Title: BioF2-like acetyltransferase domain-containing protein (PP_3441) in Pseudomonas putida

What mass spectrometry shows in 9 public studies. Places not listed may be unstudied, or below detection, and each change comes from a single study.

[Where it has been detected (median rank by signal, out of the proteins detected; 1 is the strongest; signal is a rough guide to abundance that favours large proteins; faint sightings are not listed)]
cultured cells  no. 1200 of 2000 (6 studies, 990 to 1700)

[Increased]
Pseudomonas putida KT2440 wild-type cells carrying plasmid pTE518; 0.5 g/L isoprenol vs glucose: 3.4-fold (n=2)
Pseudomonas putida KT2440 wild-type cells carrying plasmid pTE518; 1 g/L isoprenol vs glucose: 3.3-fold (n=2)
Pseudomonas putida KT2440 wild-type cells carrying plasmid pTE518; 2 g/L isoprenol vs glucose: 3.1-fold (n=2)
Pseudomonas putida KT2440 isoprenol-producing CRISPRi strains; CRISPRi of PP_0813, PP_0815, PP_1317 vs control strain: 5.1-fold (n=3)
Pseudomonas putida KT2440 CRISPRi strains engineered for isoprenol production; CRISPRi PP_0368+PP_0528+PP_0812 vs control strain: 2.6-fold (n=3)
Pseudomonas putida KT2440 CRISPRi strains engineered for isoprenol production; CRISPRi PP_0368+PP_0751+PP_0812+PP_0815 vs control strain: 2.2-fold (n=3)
Pseudomonas putida KT2440 CRISPRi strains engineered for isoprenol production; CRISPRi PP_0368+PP_0751+PP_0812 vs control strain: 2-fold (n=3)
Pseudomonas putida KT2440 CRISPRi strains engineered for isoprenol production; CRISPRi PP_0751+PP_0815+PP_4189 vs control strain: 2.5-fold (n=3); this study has 3 more such comparisons

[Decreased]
Pseudomonas putida KT2440 strain HGL0500 cultured in M9 glucose medium; isoprenol vs no isoprenol: 4.4-fold (n=3)